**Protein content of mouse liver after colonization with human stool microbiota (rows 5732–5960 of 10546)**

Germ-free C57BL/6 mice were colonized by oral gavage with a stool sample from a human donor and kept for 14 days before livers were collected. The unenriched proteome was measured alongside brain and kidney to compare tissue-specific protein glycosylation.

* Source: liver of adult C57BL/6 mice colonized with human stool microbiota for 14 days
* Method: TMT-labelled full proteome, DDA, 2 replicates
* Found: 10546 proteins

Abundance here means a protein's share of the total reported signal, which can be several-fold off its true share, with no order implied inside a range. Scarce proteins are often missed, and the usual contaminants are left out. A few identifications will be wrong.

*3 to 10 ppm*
* Abca5 (Cholesterol transporter ABCA5)
* Adap2 (Arf-GAP with dual PH domain-containing protein 2)
* Adcy8 (Adenylate cyclase type 8)
* Agpat4 (1-acyl-sn-glycerol-3-phosphate acyltransferase delta)
* Anapc4 (Anaphase-promoting complex subunit 4)
* Ankrd46 (Ankyrin repeat domain-containing protein 46)
* Ano8 (Anoctamin-8)
* Aoah (Acyloxyacyl hydrolase)
* Apbb2 (Amyloid beta precursor protein binding family B member 2)
* Arhgef37 (Rho guanine nucleotide exchange factor 37)
* Arrb2 (Beta-arrestin-2)
* Ash1l (Histone-lysine N-methyltransferase ASH1L)
* Atf2 (Cyclic AMP-dependent transcription factor ATF-2)
* Atpsckmt (ATP synthase subunit C lysine N-methyltransferase)
* Atrn (Attractin)
* Atxn3 (Ataxin-3)
* Bco2 (Carotenoid-cleaving dioxygenase, mitochondrial)
* Bri3bp (BRI3-binding protein)
* C4bpa (C4b-binding protein)
* Camlg (Guided entry of tail-anchored proteins factor CAMLG)
* Carmil2 (Capping protein, Arp2/3 and myosin-I linker protein 2)
* Casc3 (Protein CASC3)
* Cbx5 (Chromobox protein homolog 5)
* Ccdc85a (Coiled-coil domain-containing protein 85A)
* Ccdc88c (Protein Daple)
* Ccpg1 (Cell cycle progression protein 1)
* Cd81 (CD81 antigen)
* Cdk9 (Cyclin-dependent kinase 9)
* Cep97 (Centrosomal protein of 97 kDa)
* Cfap418 (Cilia- and flagella-associated protein 418)
* Cggbp1 (CGG triplet repeat-binding protein 1)
* Chchd10 (Coiled-coil-helix-coiled-coil-helix domain-containing 10)
* Chmp1b2 (Charged multivesicular body protein 1B2)
* Cnot6l (CCR4-NOT transcription complex subunit 6-like)
* Cnr1 (Cannabinoid receptor 1)
* Copz2 (Coatomer subunit zeta-2)
* Cox7a1 (Cytochrome c oxidase subunit 7A1, mitochondrial)
* Ctbp2 (C-terminal-binding protein 2)
* Cyb5d2 (Neuferricin)
* Ddx49 (Probable ATP-dependent RNA helicase DDX49)
* Dtnbp1 (Dysbindin)
* Ecd (Protein ecdysoneless homolog)
* Eef1akmt1 (EEF1A lysine methyltransferase 1)
* Ehmt2 (Histone-lysine N-methyltransferase EHMT2)
* Eif2ak4 (eIF-2-alpha kinase GCN2)
* Eif4enif1 (Eukaryotic translation initiation factor 4E transporter)
* Elavl4 (ELAV-like protein 4)
* Elfn1 (Protein ELFN1)
* Elovl1 (Very long chain fatty acid elongase 1)
* Engase (Cytosolic endo-beta-N-acetylglucosaminidase)
* F11 (Coagulation factor XI)
* Fam135a (Protein FAM135A)
* Fbxo3 (F-box only protein 3)
* Fkbpl (FK506-binding protein-like)
* Fsd1l (FSD1-like protein)
* Gabbr1 (Gamma-aminobutyric acid type B receptor subunit 1)
* Galc (Galactocerebrosidase)
* Ggt7 (Glutathione hydrolase 7)
* Ghdc (GH3 domain-containing protein)
* Glt28d2 (N-acetylglucosaminyldiphosphodolichol N-acetylglucosaminyltransferase)
* Gnl2 (Nucleolar GTP-binding protein 2)
* Gprc5c (G-protein coupled receptor family C group 5 member C)
* Grwd1 (Glutamate-rich WD repeat-containing protein 1)
* Gtf2a2 (Transcription initiation factor IIA subunit 2)
* H1f10 (H1 histone family, member X)
* Hapln4 (Hyaluronan and proteoglycan link protein 4)
* Hcfc2 (Host cell factor 2)
* Heph (Hephaestin)
* Hid1 (Protein HID1)
* Hmox1 (Heme oxygenase 1)
* Icam2 (Intercellular adhesion molecule 2)
* Ift27 (Intraflagellar transport protein 27 homolog)
* Igfbp2 (Insulin-like growth factor-binding protein 2)
* Igfbp5 (Insulin-like growth factor-binding protein 5)
* Immp2l (Mitochondrial inner membrane protease subunit 2)
* Ints12 (Integrator complex subunit 12)
* Ipo8 (Importin-8)
* Itm2c (Integral membrane protein 2C)
* Kdm5a (Lysine-specific demethylase 5A)
* Kdm5c (Lysine-specific demethylase 5C)
* Kit (Mast/stem cell growth factor receptor Kit)
* Kri1 (Protein KRI1 homolog)
* Lamtor2 (Ragulator complex protein LAMTOR2)
* Lgi2 (Leucine-rich repeat LGI family member 2)
* Lmtk3 (Serine/threonine-protein kinase LMTK3)
* Lrg1 (Leucine-rich HEV glycoprotein)
* Lsm12 (Protein LSM12)
* Lyrm7 (Complex III assembly factor LYRM7)
* Lyve1 (Lymphatic vessel endothelial hyaluronic acid receptor 1)
* Maged1 (Melanoma-associated antigen D1)
* Mapk8 (Mitogen-activated protein kinase 8)
* Mdga1 (MAM domain-containing glycosylphosphatidylinositol anchor protein 1)
* Mdm1 (Nuclear protein MDM1)
* Med16 (Mediator of RNA polymerase II transcription subunit 16)
* Med23 (Mediator of RNA polymerase II transcription subunit 23)
* Metap1d (Methionine aminopeptidase 1D, mitochondrial)
* Mettl7a2 (Methyltransferase-like 7A2)
* Mgmt (Methylated-DNA--protein-cysteine methyltransferase)
* Micall1 (MICAL-like protein 1)
* Micu3 (Calcium uptake protein 3, mitochondrial)
* Mkln1 (Muskelin)
* Mlkl (Mixed lineage kinase domain-like protein)
* Mon1a (Vacuolar fusion protein MON1 homolog A)
* Mphosph10 (U3 small nucleolar ribonucleoprotein protein MPP10)
* Mrps18b (Small ribosomal subunit protein mS40)
* Mrps21 (Small ribosomal subunit protein bS21m)
* Msto1 (Protein misato homolog 1)
* Mtcl2 (Microtubule cross-linking factor 2)
* Mtfmt (Methionyl-tRNA formyltransferase, mitochondrial)
* Mtfp1 (Mitochondrial fission process protein 1)
* Mto1 (5-taurinomethyluridine-[tRNA] synthase subunit MTO1, mitochondrial)
* Myl1 (Myosin light chain 1/3, skeletal muscle isoform)
* Myl11 (Myosin regulatory light chain 11)
* Myl6b (Myosin light chain 6B)
* N4bp1 (NEDD4-binding protein 1)
* Nbn (Nibrin)
* Ncoa2 (Nuclear receptor coactivator 2)
* Nelfe (Negative elongation factor E)
* Ngdn (Neuroguidin)
* Nol10 (Nucleolar protein 10)
* Nol11 (Nucleolar protein 11)
* Nop53 (Ribosome biogenesis protein NOP53)
* Nop9 (Nucleolar protein 9)
* Npr2 (Atrial natriuretic peptide receptor 2)
* Nudt10 (Diphosphoinositol polyphosphate phosphohydrolase 3-alpha)
* Nudt14 (Uridine diphosphate glucose pyrophosphatase NUDT14)
* Nudt16 (U8 snoRNA-decapping enzyme)
* Oasl1 (2'-5'-oligoadenylate synthase-like protein 1)
* Papln (Papilin)
* Parp10 (Protein mono-ADP-ribosyltransferase PARP10)
* Pars2 (Probable proline--tRNA ligase, mitochondrial)
* Pcdh9 (Protocadherin 9)
* Pcnx1 (Pecanex-like protein 1)
* Pdcd2 (Programmed cell death protein 2)
* Pde8a (High affinity cAMP-specific and IBMX-insensitive 3',5'-cyclic phosphodiesterase 8A)
* Pdlim4 (PDZ and LIM domain protein 4)
* Pdzd2 (PDZ domain-containing 2)
* Phactr2 (Phosphatase and actin regulator)
* Plekha2 (Pleckstrin homology domain-containing family A member 2)
* Pnma8b (PNMA family member 8B)
* Polr1a (DNA-directed RNA polymerase I subunit RPA1)
* Polr3e (DNA-directed RNA polymerase III subunit RPC5)
* Ppil4 (Peptidyl-prolyl cis-trans isomerase-like 4)
* Ppwd1 (Peptidylprolyl isomerase domain and WD repeat-containing protein 1)
* Prcp (Lysosomal Pro-X carboxypeptidase)
* Prmt9 (Protein arginine N-methyltransferase 9)
* Psd2 (PH and SEC7 domain-containing protein 2)
* Ptk7 (Inactive tyrosine-protein kinase 7)
* Ptp4a2 (Protein tyrosine phosphatase type IVA 2)
* Ptpn4 (Tyrosine-protein phosphatase non-receptor type 4)
* Ptpn5 (Tyrosine-protein phosphatase non-receptor type 5)
* Pwp2 (Periodic tryptophan protein 2 homolog)
* Q91WD4 (UPF0415 protein C7orf25 homolog)
* R3hcc1 (R3H and coiled-coil domain-containing protein 1)
* Rab13 (Ras-related protein Rab-13)
* Rapgef3 (Rap guanine nucleotide exchange factor 3)
* Rapgef6 (Rap guanine nucleotide exchange factor (GEF) 6)
* Rbpj (Recombining binding protein suppressor of hairless)
* Reln (Reelin)
* Retreg1 (Reticulophagy regulator 1)
* Rfc4 (Replication factor C subunit 4)
* Ric1 (Guanine nucleotide exchange factor subunit RIC1)
* Rnf139 (E3 ubiquitin-protein ligase RNF139)
* Rpusd3 (Mitochondrial mRNA pseudouridine synthase Rpusd3)
* Rrp1 (Ribosomal RNA processing protein 1 homolog A)
* Rusf1 (RUS family member 1)
* Scaf4 (SR-related and CTD-associated factor 4)
* Scap (Sterol regulatory element-binding protein cleavage-activating protein)
* Sdc1 (Syndecan-1)
* Sdc4 (Syndecan-4)
* Secisbp2 (Selenocysteine insertion sequence-binding protein 2)
* Selenoh (Selenoprotein H)
* Sergef (Secretion-regulating guanine nucleotide exchange factor)
* Sgtb (Small glutamine-rich tetratricopeptide repeat-containing protein beta)
* Sh3yl1 (SH3 domain-containing YSC84-like protein 1)
* Sharpin (Sharpin)
* Sirt1 (NAD-dependent protein deacetylase sirtuin-1)
* Slc10a5 (Sodium/bile acid cotransporter 5)
* Slc15a2 (Solute carrier family 15 member 2)
* Slc19a1 (Reduced folate transporter)
* Slc25a19 (Mitochondrial thiamine pyrophosphate carrier)
* Slc25a36 (Solute carrier family 25 member 36)
* Slc30a10 (Calcium/manganese antiporter SLC30A10)
* Slc4a3 (Anion exchange protein 3)
* Slc9a3 (Sodium/hydrogen exchanger 3)
* Smarcd1 (SWI/SNF-related matrix-associated actin-dependent regulator of chromatin subfamily D member 1)
* Smg7 (Nonsense-mediated mRNA decay factor SMG7)
* Snrpc (U1 small nuclear ribonucleoprotein C)
* Sos2 (Son of sevenless homolog 2)
* St14 (Suppressor of tumorigenicity 14 protein homolog)
* Stard4 (StAR-related lipid transfer protein 4)
* Sun1 (SUN domain-containing protein 1)
* Taf4 (TATA-box-binding protein-associated factor 4)
* Tango6 (Transport and Golgi organization protein 6 homolog)
* Them7 (Novel Thioesterase superfamily domain and Saposin A-type domain containing protein (0610012H03Rik))
* Tmem120a (Transmembrane protein 120A)
* Tmem14c (Transmembrane protein 14C)
* Tmem186 (Transmembrane protein 186)
* Tmem245 (Transmembrane protein 245)
* Tnks (Poly [ADP-ribose] polymerase tankyrase-1)
* Tomm40l (Mitochondrial import receptor subunit TOM40B)
* Tox4 (TOX high mobility group box family member 4)
* Tprg1l (Tumor protein p63-regulated gene 1-like protein)
* Trak1 (Trafficking kinesin-binding protein 1)
* Tram2 (Translocating chain-associated membrane protein 2)
* Trim33 (E3 ubiquitin-protein ligase TRIM33)
* Trim47 (E3 ubiquitin-protein ligase TRIM47)
* Trim65 (E3 ubiquitin-protein ligase TRIM65)
* Trit1 (tRNA dimethylallyltransferase)
* Trpv4 (Transient receptor potential cation channel subfamily V member 4)
* Ttc21b (Tetratricopeptide repeat protein 21B)
* Ttf2 (Transcription termination factor 2)
* Ttyh3 (Protein tweety homolog 3)
* Tut1 (Speckle targeted PIP5K1A-regulated poly(A) polymerase)
* Uevld (Ubiquitin-conjugating enzyme E2 variant 3)
* Ugt8 (2-hydroxyacylsphingosine 1-beta-galactosyltransferase)
* Upp1 (Uridine phosphorylase 1)
* Uri1 (Unconventional prefoldin RPB5 interactor)
* Utp4 (U3 small nucleolar RNA-associated protein 4 homolog)
* Vrk2 (Serine/threonine-protein kinase VRK2)
* Wdfy2 (WD repeat and FYVE domain-containing protein 2)
* Wwox (WW domain-containing oxidoreductase)
* Xiap (E3 ubiquitin-protein ligase XIAP)
* Yes1 (Tyrosine-protein kinase Yes)
* Zcchc8 (Zinc finger CCHC domain-containing protein 8)
* Zer1 (Protein zer-1 homolog)
* Zfr2 (Zinc finger RNA-binding protein 2)
* Zmiz1 (Zinc finger MIZ domain-containing protein 1)
* Znf148 (Zinc finger protein 148)